# TG 16:0_18:1_26:1

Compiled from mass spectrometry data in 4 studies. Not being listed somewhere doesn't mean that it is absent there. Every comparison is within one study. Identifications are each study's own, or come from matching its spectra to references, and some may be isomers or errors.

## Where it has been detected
- head (Drosophila melanogaster)	1 study
- MIA PaCa-2 cells (Homo sapiens)	1 study
- PANC-1 cells (Homo sapiens)	1 study
- white adipose tissue (Homo sapiens)	1 study
- adrenal gland (Mus musculus)	1 study
- kidney (Mus musculus)	1 study